# Transcription factor Dp-1 (Tfdp1), Mus musculus

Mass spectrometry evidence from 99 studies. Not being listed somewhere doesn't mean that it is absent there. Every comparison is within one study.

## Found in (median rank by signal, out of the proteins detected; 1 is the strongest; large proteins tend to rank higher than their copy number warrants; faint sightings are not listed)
γδT17 cells | rank 1400 of 6100 (1 study)
right atrium | rank 1300 of 5500 (1 study)
left atrium | rank 1400 of 5500 (1 study)
pluripotent stem cells | rank 2000 of 7000 (1 study)
retinal progenitor cells | rank 1800 of 4700 (1 study)
blood progenitor cells | rank 2800 of 8300 (1 study)
T cells | rank 3000 of 7400 (1 study)
CD8+ T cells | rank 2900 of 6700 (8 studies, middle half 2500 to 3100)
preCFU-E bone marrow progenitors | rank 2400 of 4400 (1 study)
small cell lung cancer cells | rank 2800 of 5700 (1 study)
immortalized macrophages | rank 2700 of 4900 (1 study)
embryonic stem cells | rank 2800 of 5000 (20 studies, middle half 2200 to 3200)
cytotoxic T cells | rank 3300 of 6600 (5 studies, 2800 to 3400)
MIN6 cells | rank 3800 of 8300 (1 study)
podocytes | rank 3600 of 7400 (1 study)
ML-1 cells | rank 3600 of 7000 (1 study)
MutuDC cells | rank 3400 of 6400 (1 study)
LM3 cells | rank 3400 of 5800 (1 study)
B cells | rank 3900 of 7500 (1 study)
NIH-3T3 cells | rank 3800 of 6800 (3 studies, 2700 to 3900)
CD4+ T cells | rank 3700 of 6600 (4 studies, 2700 to 4900)
activated B cells | rank 4100 of 7800 (2 studies, 3600 to 4500)
embryonic fibroblasts | rank 4200 of 8200 (5 studies, 3600 to 5900)
Ba/F3 cells | rank 3500 of 5700 (1 study)
tenocytes | rank 3700 of 6200 (1 study)
colon epithelial cells | rank 3800 of 6200 (2 studies, 2300 to 5200)
IMG microglial cells | rank 4300 of 7700 (2 studies, 3800 to 4700)
BV-2 cells | rank 4100 of 7100 (2 studies, 3900 to 4300)
activated splenocytes | rank 3500 of 5000 (1 study)
thymus | rank 4400 of 8000 (1 study)
iKras PDAC cells | rank 3600 of 5100 (1 study)
hepatoma cells | rank 4600 of 8600 (1 study)
anterior presomitic mesoderm | rank 4300 of 7500 (1 study)
kidney | rank 4300 of 6800 (1 study)
C2C12 cells | rank 4500 of 7200 (1 study)
microglia | rank 4400 of 7000 (3 studies, 2500 to 6600)
embryo | rank 4000 of 5700 (1 study)
ovary | rank 4800 of 7900 (1 study)
astrocytes | rank 4200 of 6200 (1 study)
posterior presomitic mesoderm | rank 4700 of 7400 (1 study)
small intestine | rank 4500 of 6900 (1 study)
somites | rank 4800 of 7500 (1 study)
B16-F10 cells | rank 4800 of 7400 (1 study)
hematopoietic progenitor cells | rank 4600 of 6600 (1 study)
muscle stem cells | rank 4700 of 6900 (1 study)
retina | rank 5300 of 7700 (1 study)

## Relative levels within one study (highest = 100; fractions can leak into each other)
BV-2 cells 100, microglia 68, cultured microglia 7
fractions of neural stem cells: nucleus 100, whole 56, cytosol 40

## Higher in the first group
activated vs naive — primary B cells from mouse lymph nodes — 16-fold (n=3)
LPS and IL-4 (24 h) vs naive — CD19+ B cells sorted from lymph nodes of adult C57BL/6 mice — 10-fold (n=3)
Acly shRNA knockdown vs control — mouse C3H10T1/2 cells — 1.7-fold (n=3)
CD3/CD28 activation for 24 h vs non-stimulated, empty vector — primary CD4+ T cells from mice transduced with an empty vector — 1.5-fold (n=4)
CD3/CD28 activation for 48 h vs non-stimulated, empty vector — primary CD4+ T cells from mice transduced with an empty vector — 1.6-fold (n=4)
CD3/CD28 stimulation for 48 h vs not stimulated, Foxk1 knockout — CD8+ T cells from wild-type mice — 3.5-fold (n=4)
24 h of epiblast-like cell induction vs untreated — mouse embryonic stem cells (E14TG2a) differentiated towards epiblast-like cells — 1.6-fold (n=4)
48 h of epiblast-like cell induction vs untreated — mouse embryonic stem cells (E14TG2a) differentiated towards epiblast-like cells — 2.3-fold (n=4)
72 h of epiblast-like cell induction vs untreated — mouse embryonic stem cells (E14TG2a) differentiated towards epiblast-like cells — 1.7-fold (n=4)
epiblast-like cells (48 h differentiation) vs naive embryonic stem cells, both wild type — epiblast-like cells differentiated for 48 h from mouse J1 embryonic stem cells vs naive mouse J1 embryonic stem cells cultured in 2i/LIF — 1.5-fold (n=3)
48 h vs 0 h — mouse embryonic stem cell-derived gastruloids — 2.1-fold (n=3)
72 h vs 0 h — mouse embryonic stem cell-derived gastruloids — 2-fold (n=3)
96 h vs 0 h — mouse embryonic stem cell-derived gastruloids — 1.6-fold (n=3)
120 h vs 0 h — mouse embryonic stem cell-derived gastruloids — 1.9-fold (n=3)
early pachytene vs zygotene spermatocytes — sorted male germ cells from mouse testis — 1.8-fold (n=3)

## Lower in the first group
MYCi361 vs untreated, both activated — primary B cells from mouse lymph nodes — 6-fold (n=3)
4 weeks vs 1 week of age — brain of C57BL/6J mice — 2.7-fold (n=9)
Ant2 knockout vs wild type — CD8 T cells from spleen of mice — quantified only in Wild type (n=5)
CYLD-deficient vs wild-type, day 3 of reprogramming — mouse embryonic fibroblasts and early iPSC colonies during reprogramming with Yamanaka factors — quantified only in WT day 3 (n=3)
mTOR inhibitor (48 h) vs untreated — mouse E14 embryonic stem cells — 1.7-fold (n=3)
LPS (24 h) vs untreated — immortalized mouse macrophages (wild type) — 3.7-fold (n=3)
IgE, IL-4 and IL-33 vs untreated — cultured primary mouse mast cells — 1.7-fold (n=4)
zygotene vs leptotene spermatocytes — sorted male germ cells from mouse testis — 2.1-fold (n=3)
4 weeks vs 1 week of age — spleen of C57BL/6J mice — 2.2-fold (n=10)
8 weeks vs 4 weeks of age — spleen of C57BL/6J mice — 1.9-fold (n=10)

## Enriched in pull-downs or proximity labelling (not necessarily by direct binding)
3xHA-E2F6 pull-down vs control pull-down — anti-HA pull-downs from nuclear extracts of mouse E14TG2a embryonic stem cells — quantified only in HA-E2F6 (n=5)
BirA*-LSD1 pull-down vs BirA*-NLS, retinoic acid for 66 h — streptavidin pull-downs from mouse embryonic stem cells stably expressing BirA* fusion proteins — 2.5-fold (n=4)
E2f4 antibody pull-down vs control IgG pull-down, in Trim33 wild-type cells — anti-E2f4 and control IgG immunoprecipitates from mouse p19/Nras cells — quantified only in WT E2f4 IP (n=3)

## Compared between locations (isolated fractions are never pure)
nucleus vs whole cell input — mouse neural stem cells — 1.8-fold higher (n=4)
nucleus vs cytosol — mouse neural stem cells — 2.4-fold higher (n=4)
preCFU-E vs preMegE, both wild type — Mus musculus — 2.5-fold higher (n=3)

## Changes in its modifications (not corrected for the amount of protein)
S23 phosphorylation (Q08639): dexamethasone vs untreated, both insulin-stimulated — mouse 3T3-L1 adipocytes differentiated in culture — 1.8-fold lower (n=4)
S23 phosphorylation (Q08639): TNF vs untreated, both insulin-stimulated — mouse 3T3-L1 adipocytes differentiated in culture — 2.2-fold higher (n=4)
S23 phosphorylation (Q08639): dexamethasone vs untreated, both unstimulated — mouse 3T3-L1 adipocytes differentiated in culture — 1.7-fold lower (n=4)
S23 phosphorylation (Q08639): TNF vs untreated, both unstimulated — mouse 3T3-L1 adipocytes differentiated in culture — 2.6-fold higher (n=4)
S23 phosphorylation (Q08639): HBSS starvation (1 h) vs fed DMEM, in ULK1-re-expressing cells — ULK1/ULK2 double knockout mouse embryonic fibroblasts — 1.8-fold lower (n=5)
S23 phosphorylation (Q08639): day 3 vs day 1 after plating, wild-type Erk1 — mouse NIH3T3 cell clones stably expressing human Erk1 — 1.9-fold lower (n=3)
S23 phosphorylation (Q08639): day 3 vs day 1 after plating, Erk1 R84H — mouse NIH3T3 cell clones stably expressing human Erk1 — 2.1-fold lower (n=3)
S6 phosphorylation (Q08639): etoposide (0.5 µM, 4 h) vs untreated — mouse embryonic stem cells grown in SILAC medium — 2-fold lower (n=2)